frr Ribosome-recycling factor in Akkermansia muciniphila

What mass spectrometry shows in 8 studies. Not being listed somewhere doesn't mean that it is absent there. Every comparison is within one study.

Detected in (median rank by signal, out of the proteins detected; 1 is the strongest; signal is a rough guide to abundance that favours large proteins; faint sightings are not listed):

* cultured cells; no. 140 of 1400 (6 studies, 42 to 260)
* feces (Mus musculus with Bacteroides caecimuris with Akkermansia muciniphila); no. 1100 of 3900 (1 study)

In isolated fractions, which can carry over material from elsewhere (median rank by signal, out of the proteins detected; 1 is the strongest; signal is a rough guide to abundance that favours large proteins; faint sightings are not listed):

* cultured cells, extracellular vesicles; no. 140 of 1600 (1 study)
* cultured cells, EV-free supernatant; no. 120 of 1000 (1 study)

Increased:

* feces of gnotobiotic mice colonized with Bacteroides caecimuris | added Akkermansia muciniphila vs Bacteroides caecimuris alone, in control mice | quantified only in wild type, +Akkermansia (n=6)
* feces of gnotobiotic mice colonized with Bacteroides caecimuris | added Akkermansia muciniphila vs Bacteroides caecimuris alone, in Hsp60-deleted mice | quantified only in Hsp60 deletion, +Akkermansia (n=6)

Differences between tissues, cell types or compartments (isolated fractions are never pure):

* secreted fractions of Akkermansia muciniphila culture medium | extracellular vesicles vs EV-free supernatant | 9.9x lower (n=3)